## GOLIM4 (Golgi integral membrane protein 4), Equus caballus

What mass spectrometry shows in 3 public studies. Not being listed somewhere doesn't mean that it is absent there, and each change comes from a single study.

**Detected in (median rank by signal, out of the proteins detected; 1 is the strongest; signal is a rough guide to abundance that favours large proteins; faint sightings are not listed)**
  myofibroblasts; rank 1800 of 3200 (1 study)
  superficial digital flexor tendon; rank 2400 of 4600 (1 study)
  deep digital flexor tendon; rank 2500 of 3900 (1 study)
  right atrium; rank 2800 of 4800 (1 study)
  left ventricle; rank 2800 of 4500 (1 study)
  left atrium; rank 2900 of 4500 (1 study)
  right ventricle; rank 3000 of 4600 (1 study)

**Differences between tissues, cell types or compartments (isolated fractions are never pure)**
  Equus caballus | superficial digital flexor tendon vs common digital extensor tendon | 1.6x higher (n=19)